== Mus musculus Rabgap1 – Rab GTPase-activating protein 1 ==

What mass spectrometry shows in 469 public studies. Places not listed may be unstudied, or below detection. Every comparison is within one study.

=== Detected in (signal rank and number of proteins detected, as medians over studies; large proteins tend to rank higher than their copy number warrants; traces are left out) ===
- ML-1 cells	rank 450 of 7000 (1 study)
- E0771 cells	rank 540 of 6000 (1 study)
- B16-F10 cells	rank 620 of 7400 (1 study)
- embryo head	rank 670 of 7400 (1 study)
- mini-oocytes	rank 610 of 6000 (1 study)
- MH22a cells	rank 620 of 6300 (1 study)
- Hepa 1-6 cells	rank 750 of 7800 (1 study)
- cortical GFP-negative cells	rank 640 of 4700 (1 study)
- B16 cells	rank 720 of 5600 (1 study)
- liver sinusoidal endothelial cells	rank 830 of 6500 (1 study)
- thalamus	rank 970 of 8800 (1 study)
- glomeruli	rank 1200 of 9700 (1 study)
- cortical neurons (Mus musculus with West Nile virus)	rank 910 of 4800 (1 study)
- cortical astrocytes	rank 1100 of 6500 (1 study)
- prefrontal cortex	rank 1000 of 5600 (4 studies, 660 to 1900)
- primary neurons	rank 1300 of 9200 (1 study)
- forebrain	rank 1200 of 7600 (1 study)
- MIN6 cells	rank 1400 of 8300 (1 study)
- NSC-34 cells	rank 1200 of 6300 (1 study)
- LLC cells	rank 1200 of 5500 (1 study)
- reticulocytes	rank 820 of 2500 (1 study)
- spinal cord macrophages	rank 1600 of 8400 (1 study)
- lymph node T cells	rank 1500 of 7000 (1 study)
- diaphragm	rank 1400 of 6100 (1 study)
- corpus callosum	rank 1300 of 5100 (2 studies, 870 to 1700)
- nucleus accumbens	rank 1100 of 3600 (2 studies, 960 to 1300)
- oocytes	rank 1100 of 3600 (4 studies, 890 to 2000)
- liver endothelial cells	rank 1200 of 4100 (1 study)
- cortical neurons	rank 1300 of 5200 (8 studies, middle half 1100 to 1600)
- skin fibroblasts	rank 1400 of 5400 (1 study)
- heart left ventricle	rank 1300 of 5000 (3 studies, 1200 to 2300)
- spermatocytes	rank 1600 of 7000 (1 study)
- posterior presomitic mesoderm	rank 1600 of 7400 (1 study)
- lung fibroblasts	rank 1600 of 7100 (1 study)
- round spermatids	rank 1500 of 6100 (2 studies, 1100 to 2000)
- brain	rank 1400 of 5500 (38 studies, middle half 1200 to 2300)
- spinal cord stem cell cultures	rank 1400 of 4900 (1 study)
- spinal cord neural stem cells	rank 1500 of 5400 (1 study)
- anterior presomitic mesoderm	rank 1900 of 7500 (1 study)
- hippocampal neurons	rank 1800 of 7300 (2 studies, 1400 to 2300)
- Th17 cells	rank 1700 of 6000 (1 study)
- frontal cortex	rank 1600 of 5400 (2 studies, 1500 to 1800)
- full-grown oocytes	rank 1400 of 3800 (2 studies)
- spinal cord	rank 1600 of 5400 (2 studies, 920 to 2300)
- somites	rank 1900 of 7500 (1 study)
- midbrain	rank 1600 of 5100 (1 study)
- cerebral cortex	rank 1600 of 5000 (13 studies, middle half 1500 to 2100)
- B cells	rank 1900 of 6800 (2 studies, 1200 to 2600)
- pericytes	rank 1600 of 5000 (1 study)
- podocytes	rank 1700 of 5500 (2 studies, 1400 to 2000)
- hypothalamus	rank 1800 of 6200 (6 studies, 960 to 2400)
- CGR8 cells	rank 1800 of 6000 (1 study)
- striatum	rank 1800 of 5700 (7 studies, 700 to 2500)
- naive CD4+ T cells	rank 1500 of 4200 (2 studies, 1100 to 2000)
- cortico-hippocampal neurons	rank 1500 of 3800 (1 study)
- skin	rank 1700 of 5100 (2 studies, 430 to 2900)
- Th2 cells	rank 2000 of 7200 (2 studies, 1800 to 2200)
- visceral adipose tissue	rank 2200 of 8700 (1 study)
- lung	rank 1900 of 6000 (16 studies, middle half 1500 to 2800)
- dentate gyrus	rank 1700 of 4700 (1 study)
- NIH-3T3 cells	rank 1800 of 5700 (5 studies, 1200 to 3300)
- mixed forebrain culture	rank 1400 of 3300 (1 study)
- cancer-associated fibroblasts	rank 1800 of 5500 (1 study)
- subcutaneous adipose tissue	rank 2300 of 8700 (1 study)
- neocortex	rank 1800 of 5100 (1 study)
- head	rank 1900 of 5800 (1 study)
- hippocampus	rank 1700 of 4500 (37 studies, middle half 1300 to 2200)
- activated CD4+ T cells	rank 1800 of 4600 (2 studies, 1700 to 1800)
- activated splenocytes	rank 1800 of 5000 (1 study)
- iKras PDAC cells	rank 1900 of 5100 (1 study)
- fibroblasts	rank 2100 of 6400 (2 studies, 1400 to 2800)
- embryonic cerebral cortex	rank 2100 of 6200 (2 studies, 1400 to 2700)
- cultured hippocampal neurons	rank 1700 of 4400 (1 study)
- tenocytes	rank 2100 of 6200 (1 study)
- medial prefrontal cortex	rank 1300 of 2400 (1 study)
- embryonic fibroblasts	rank 2100 of 6400 (21 studies, middle half 1400 to 2600)
- neural stem cells	rank 2200 of 6500 (2 studies, 1800 to 2500)
- ovary	rank 2200 of 6900 (2 studies, 1600 to 2900)
- brown adipose tissue	rank 2000 of 5600 (4 studies, 540 to 4200)
- circle of Willis	rank 1700 of 4000 (1 study)
- testis	rank 2200 of 6600 (6 studies, 390 to 4500)
- cortex	rank 2000 of 5400 (2 studies, 1900 to 2100)
- alveolar type 2 cells	rank 1700 of 3700 (1 study)
- cardiac outflow tract	rank 2200 of 6200 (1 study)
- muscle stem cells	rank 2400 of 6900 (1 study)
- gonadal adipose tissue	rank 2300 of 6400 (1 study)
- hepatoma cells	rank 2700 of 8600 (1 study)
- lung adenocarcinoma cells	rank 2200 of 5500 (1 study)
- brainstem	rank 2100 of 5000 (2 studies, 1800 to 2300)
- RIL-175 cells	rank 1300 of 1900 (1 study)
- glomerular endothelial cells	rank 1900 of 4000 (1 study)
- large intestine	rank 2500 of 7300 (1 study)
- kidney glomerulus	rank 2800 of 8800 (1 study)
- Pfa1 cells	rank 1900 of 4100 (1 study)
- N9 microglia	rank 2400 of 6300 (1 study)
- spleen	rank 2400 of 6600 (11 studies, middle half 1800 to 3800)
- thymus	rank 2700 of 7800 (3 studies, 2400 to 4500)
- olfactory bulb	rank 1800 of 3600 (3 studies, 1600 to 2200)
- calvarial osteoblasts	rank 2100 of 4800 (1 study)
- primary myoblasts	rank 2400 of 6000 (1 study)
- preosteoclasts	rank 2300 of 5600 (1 study)
- cerebellum	rank 2400 of 6000 (7 studies, 1700 to 3300)
- heart	rank 2000 of 4300 (14 studies, middle half 1800 to 3000)
- muscle	rank 1800 of 3500 (1 study)
- ventral tegmental area	rank 1800 of 3200 (1 study)
- paw skin	rank 2600 of 6900 (2 studies, 2200 to 3100)
- distal colon	rank 2400 of 6000 (1 study)
- gonadal white adipocytes	rank 2800 of 7600 (1 study)
- gastric epithelial cells	rank 2100 of 4400 (1 study)
- RAW264.7 cells	rank 2300 of 5300 (3 studies, 2000 to 2900)
- MII oocytes	rank 2300 of 5200 (2 studies, 2000 to 2600)
- peritoneal macrophages	rank 2600 of 6800 (1 study)
- late 2-cell embryo	rank 2300 of 5200 (2 studies, 1900 to 2700)
- activated B cells	rank 2900 of 7800 (2 studies, 2600 to 3200)
- stomach	rank 2900 of 7700 (3 studies, 1900 to 3200)
- spermatogonia	rank 2800 of 7300 (1 study)
- embryonic stem cells	rank 2400 of 5200 (17 studies, middle half 2100 to 2800)
- late 1-cell embryo	rank 2400 of 5200 (2 studies, 2000 to 2700)
- retina	rank 2400 of 5400 (6 studies, 1300 to 2800)
- proximal colon	rank 2600 of 5900 (1 study)
- astrocytes	rank 2700 of 6800 (2 studies, 1400 to 4000)
- BV-2 cells	rank 2800 of 7100 (2 studies, 2500 to 3100)
- thoracic aorta	rank 3000 of 7900 (1 study)
- Hoxb8-derived macrophages	rank 2400 of 5100 (2 studies)
- sciatic nerve	rank 2700 of 6700 (4 studies, 1600 to 3500)
- embryo	rank 2500 of 5400 (2 studies, 2300 to 2600)
- Neuro-2a cells	rank 2900 of 7200 (2 studies, 2400 to 3300)
- cortical cultures (Mus musculus with Human alphaherpesvirus 1)	rank 2200 of 4100 (1 study)
- naive CD8+ T cells	rank 2300 of 4700 (2 studies)
- kidney	rank 2600 of 5800 (19 studies, middle half 2000 to 3000)
- small intestine	rank 2600 of 6000 (2 studies, 2100 to 3100)
- neural retina	rank 2700 of 6200 (2 studies, 2300 to 3100)
- dorsal root ganglion	rank 3100 of 7900 (3 studies, 1300 to 3100)
- cortical cultures	rank 2300 of 4200 (1 study)
- colon epithelial cells	rank 2600 of 5800 (4 studies, 1700 to 3200)
- bEnd.3 cells	rank 2500 of 5300 (2 studies, 2100 to 3000)
- pancreatic islets	rank 3200 of 8400 (3 studies, 2700 to 3200)
- C2C12 cells	rank 2700 of 6100 (2 studies, 2700 to 2800)
- MEF cells	rank 2500 of 5100 (1 study)
- KPK cells	rank 2100 of 3700 (1 study)
- cultured microglia	rank 3000 of 7000 (1 study)
- LM3 cells	rank 2700 of 5800 (1 study)
- marginal zone B cells	rank 2500 of 4900 (1 study)
- ileum	rank 2800 of 6100 (1 study)
- splenic marginal zone B cells	rank 2500 of 4900 (1 study)
- nucleus pulposus	rank 2300 of 4300 (1 study)
- bone marrow-derived macrophages	rank 2900 of 6300 (6 studies, 850 to 3400)
- kidney tubules	rank 2800 of 6100 (2 studies, 2400 to 3300)
- GT1-7 cells	rank 2200 of 3700 (1 study)
- blood progenitor cells	rank 3300 of 8300 (1 study)
- spleen B cells	rank 2800 of 5900 (2 studies, 2700 to 3000)
- liver	rank 2800 of 5700 (37 studies, middle half 2200 to 3700)
- gastruloids	rank 2700 of 5000 (1 study)
- lung tumor	rank 2700 of 5000 (2 studies, 2400 to 2900)
- peritoneal exudate cells	rank 2600 of 4700 (1 study)
- KP-1 cells	rank 2300 of 3600 (1 study)
- glomerulus	rank 2400 of 4200 (3 studies, 2300 to 3300)
- pancreatic cancer organoids	rank 2700 of 5100 (1 study)
- bone marrow-derived dendritic cells	rank 2100 of 3200 (1 study)
- microglia	rank 3000 of 6300 (7 studies, 1500 to 4800)
- mIMCD-3 cells	rank 2700 of 5100 (2 studies, 2600 to 2800)
- back skin	rank 2300 of 3600 (1 study)
- T cells	rank 3300 of 7400 (1 study)
- mesangial cells	rank 2300 of 3500 (1 study)
- CD4+ T cells	rank 3300 of 7100 (7 studies, 1100 to 4300)
- small cell lung cancer cells	rank 3000 of 5700 (1 study)
- Paneth cells (Mus musculus with Salmonella enterica)	rank 2700 of 4600 (1 study)
- natural killer cells	rank 2600 of 4600 (2 studies, 2500 to 2800)
- Ba/F3 cells	rank 2900 of 5300 (2 studies, 2700 to 3000)
- right atrium	rank 2900 of 5500 (2 studies, 2600 to 3200)
- hippocampal CA pyramidal cell layer	rank 2400 of 3800 (1 study)
- AML12 cells	rank 3100 of 5800 (2 studies, 2800 to 3300)
- left atrium	rank 2900 of 5300 (2 studies, 2600 to 3200)
- dentate gyrus granule cell layer	rank 2500 of 3700 (1 study)
- reprogrammed hepatocytes	rank 2500 of 3800 (1 study)
- epididymal white adipose tissue	rank 3000 of 5500 (4 studies, 2100 to 3300)
- skeletal muscle	rank 2900 of 5200 (4 studies, 2000 to 5800)
- MutuDC cells	rank 3300 of 6400 (1 study)
- Paneth cells	rank 2800 of 4600 (1 study)
- macrophages	rank 3000 of 5500 (2 studies, 2800 to 3300)
- intestinal organoids	rank 2800 of 4600 (1 study)
- peritoneal mast cells	rank 2800 of 4700 (1 study)
- CD8+ T cells	rank 3400 of 6800 (9 studies, middle half 2900 to 3800)
- immortalized bone marrow-derived macrophages	rank 3000 of 5100 (3 studies, 1400 to 3200)
- pancreatic cancer cells	rank 3600 of 7100 (1 study)
- CLU177 cells	rank 2700 of 4100 (1 study)
- cytotoxic T cells	rank 3400 of 6600 (5 studies, 2600 to 3900)
- forebrain excitatory neurons	rank 2900 of 4700 (1 study)
- kidney medullary cells	rank 2800 of 4200 (1 study)
- right ventricle	rank 3000 of 4900 (2 studies, 2800 to 3300)
- colon	rank 4000 of 8200 (4 studies, 1500 to 5700)
- pluripotent stem cells	rank 3800 of 7000 (1 study)
- J774A.1 cells	rank 3500 of 5900 (1 study)
- left ventricle	rank 3200 of 4900 (3 studies, 2700 to 3500)
- γδT17 cells	rank 3500 of 6100 (1 study)
- intestine	rank 3900 of 7600 (3 studies, 2400 to 4500)
- brain endothelial cells	rank 3200 of 4900 (4 studies, 1800 to 3600)
- hematopoietic progenitor cells	rank 3700 of 6600 (1 study)
- jejunum	rank 4000 of 7600 (2 studies, 3300 to 4600)
- BMA3.1A7 cells	rank 3400 of 5500 (1 study)
- Hoxb8 progenitor cells	rank 3200 of 4800 (1 study)
- IMG microglial cells	rank 4100 of 7700 (2 studies, 3600 to 4500)
- bone marrow inflammatory monocytes	rank 3800 of 6700 (1 study)
- bone marrow	rank 4100 of 7600 (2 studies, 2400 to 5700)
- pancreatic epithelial cells	rank 3500 of 5400 (1 study)
- mast cells	rank 3900 of 6600 (1 study)
- subcutaneous white adipose tissue	rank 3700 of 6100 (3 studies, 2400 to 4000)
- pancreas	rank 4000 of 7000 (3 studies, 1200 to 4300)
- pelvis	rank 3800 of 6100 (1 study)
- AML cells	rank 3700 of 5600 (1 study)
- splenic red pulp macrophages	rank 4100 of 6400 (1 study)
- femur	rank 4100 of 6200 (1 study)
- blood myeloid cells	rank 4100 of 6000 (1 study)
- colon epithelium (Mus musculus with Citrobacter rodentium)	rank 4200 of 6300 (1 study)
- intestinal epithelial cells	rank 4800 of 7300 (1 study)
- adipose tissue	rank 4500 of 6500 (1 study)

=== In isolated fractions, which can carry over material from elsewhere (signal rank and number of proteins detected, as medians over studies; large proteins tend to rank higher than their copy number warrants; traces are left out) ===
- lung, extracellular vesicles	rank 75 of 3600 (1 study)
- striatum, synaptic membranes	rank 360 of 3000 (1 study)
- heart, decellularized extracellular matrix	rank 570 of 2600 (1 study)
- primary myoblasts, cytoplasm	rank 700 of 3800 (1 study)
- cerebellum, synaptic membranes	rank 620 of 3000 (1 study)
- dermal microvascular endothelial cells, extracellular vesicles	rank 680 of 3300 (1 study)
- hippocampus, synaptosomes	rank 860 of 4800 (1 study)
- cerebral cortex, synaptoneurosomes	rank 1200 of 8600 (1 study)
- E0771 LM2 cells, plasma membrane	rank 820 of 3300 (1 study)
- cerebral cortex, synaptosomes	rank 1000 of 4800 (1 study)
- hippocampus, cytosol	rank 1600 of 7800 (1 study)
- cerebral cortex, cytosol	rank 1800 of 8200 (1 study)
- striatum, synaptosomes	rank 1900 of 7800 (1 study)

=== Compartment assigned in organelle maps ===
- cytosol	E14TG2a cells

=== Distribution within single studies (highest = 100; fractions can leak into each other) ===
- MII oocytes 100, late 1-cell embryo 94, late 2-cell embryo 92, 8-cell embryo 90, down to blastocyst 43
- brain 100, kidney 61, liver 43
- brain 100, lung 93, stomach 60, spleen 51, down to heart 33
- fractions of neural stem cells: cytosol 100, whole 65, nucleus 16
- fractions of 4T1 cells: large extracellular vesicles 100, blebbisomes 61, 2800 g pellet 48, small extracellular vesicles 41, down to motile vesicles 27

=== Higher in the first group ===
- mouse kidney medullary (KM) cells; ethanol vs untreated, in wild-type cells: 4.6× (n=3)
- oocyte-like cells (mini-oocytes) induced in culture from mouse embryonic stem cells vs fully grown oocytes collected from ovaries of mice; 4F mini-oocytes (day 21) vs in vivo fully grown oocytes: 3.2× (n=3)
- oocyte-like cells (mini-oocytes) induced in culture from mouse embryonic stem cells vs fully grown oocytes collected from ovaries of mice; 8F mini-oocytes (day 21) vs in vivo fully grown oocytes: 3.2× (n=3)
- neocortex lysate of CD-1 mice; E15.5 vs E14: 1.6× (n=3)
- mouse NIH-3T3 fibroblasts; valinomycin vs vehicle: quantified only in Valinomycin (n=3)
- pancreatic islets of female mice; beta-cell Vps41 knockout vs floxed control: 2.2× (n=3)
- tibialis anterior skeletal muscle of adult mice; p300/CBP double knockout (day 5) vs wild type: 1.7× (n=3)

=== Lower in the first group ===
- mouse C3H10T1/2 cells; Acly shRNA knockdown vs control: 1.6× (n=3)
- CD8+ T cells from wild-type mice; CD3/CD28 stimulation for 48 h vs not stimulated, Foxk1 knockout: 1.5× (n=4)
- EpCAM+ colonic epithelial cells sorted from distal colon of C57BL/6 mice; wild-type C. rodentium-attached cells (6 dpi) vs uninfected: 1.4× (n=3)
- EpCAM+ colonic epithelial cells sorted from distal colon of C57BL/6 mice; CRM12 C. rodentium-attached cells (6 dpi) vs uninfected: 1.4× (n=3)
- mouse embryonic fibroblasts and early iPSC colonies during reprogramming with Yamanaka factors; CYLD-deficient vs wild-type, day 4 of reprogramming: 1.6× (n=3)
- oocytes isolated from mouse ovaries; postnatal day 15 vs day 10: 2.2× (n=6)
- oocytes isolated from mouse ovaries; postnatal day 21 vs day 15: 1.6× (n=6)

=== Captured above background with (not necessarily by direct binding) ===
- anti-mCherry immunoprecipitates from lentivirally transduced primary cortical neurons of mouse embryos cultured in vitro; β17-mCherry pull-down vs mCherry alone: 2.3× (n=4)
- streptavidin pull-downs of APEX2-biotinylated proteins from the substantia nigra pars compacta of adult mice with Anxa1-Cre-targeted dopamine neurons; Anxa1-Cre APEX2 pull-down vs Cre-negative control, Lrrk2 G2019S vehicle: 5.2× (n=3)

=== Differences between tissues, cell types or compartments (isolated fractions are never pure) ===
- extracellular vesicles from mouse 4T1 breast cancer cells; MoVes vs large EVs: 4.2× lower (n=3)
- Mus musculus; isolated brain endothelial cells vs full brain tissue: 1.8× lower (n=4)
- Mus musculus synaptic membranes; cerebellum vs hippocampus, males: 1.9× higher (n=4)
- Mus musculus; GFP-positive interneurons vs GFP-negative cells, both sham: 2.4× lower (n=6)
- Mus musculus; kidney vs brain: 1.4× lower (n=2)
- Mus musculus; kidney vs brain: 1.7× lower (n=2)
- Mus musculus; liver vs brain: 1.6× lower (n=2)
- Mus musculus; liver vs brain: 2.4× lower (n=2)
- Mus musculus nuclear extract; lung vs liver, ZT7: 2.5× higher (n=3)
- Mus musculus nuclear extract; lung vs liver, ZT10: 2.2× higher (n=3)
- Mus musculus; mesangial cells vs endothelial cells: 1.7× lower (n=5)
- mouse neural stem cells; nucleus vs whole cell input: 4.1× lower (n=4)
- mouse neural stem cells; nucleus vs cytosol: 6.4× lower (n=4)

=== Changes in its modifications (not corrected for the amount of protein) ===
- S42 phosphorylation (A2AWA9): mouse 3T3-L1 adipocytes differentiated in culture; dexamethasone vs untreated, both unstimulated: 1.6× lower (n=4)
- S42 phosphorylation (A2AWA9): quiescent primary lung fibroblasts from mice, grown to confluence in culture; 32 °C vs 37 °C, both in 350 mOsm/l medium: 1.9× higher (n=2)
- S486 phosphorylation (A2AWA9): mouse Ba/F3 pro-B cells expressing JAK2; JAK2 V617F vs wild-type JAK2, both untreated: 13× higher (n=4)
- S486 phosphorylation (A2AWA9): cultured hippocampal neurons from mouse embryos (DIV21); high KCl (56 mM, 5 min) vs low KCl (5.6 mM, 5 min): 1.4× lower (n=4)
- S56 phosphorylation (A2AWA9): mouse 3T3-L1 adipocytes differentiated in culture; TNF vs untreated, both insulin-stimulated: 2.1× lower (n=4)
- S56 phosphorylation (A2AWA9): mouse 3T3-L1 adipocytes differentiated in culture; antimycin A vs untreated, both insulin-stimulated: 1.9× higher (n=4)
- S56 phosphorylation (A2AWA9): ULK1/ULK2 double knockout mouse embryonic fibroblasts; HBSS starvation (1 h) vs fed DMEM, in ULK1-re-expressing cells: 2.2× higher (n=5)
- S987 phosphorylation (A2AWA9): hippocampus of adult male C57BL/6N mice; pilocarpine-induced status epilepticus vs mock treatment, both 4 h after, diazepam given to both: 1.4× higher (n=4)
- S987 phosphorylation (A2AWA9): hippocampus of adult male C57BL/6N mice; pilocarpine-induced status epilepticus vs mock treatment, both 24 h after, diazepam given to both: 1.5× higher (n=4)
- S987 phosphorylation (A2AWA9): mouse NIH3T3 cell clones stably expressing human Erk1; day 3 vs day 1 after plating, Erk1 R84H: 2.8× higher (n=3)
- T991 phosphorylation (A2AWA9): mouse NIH3T3 cell clones stably expressing human Erk1; day 3 vs day 1 after plating, Erk1 R84H: 1.8× higher (n=3)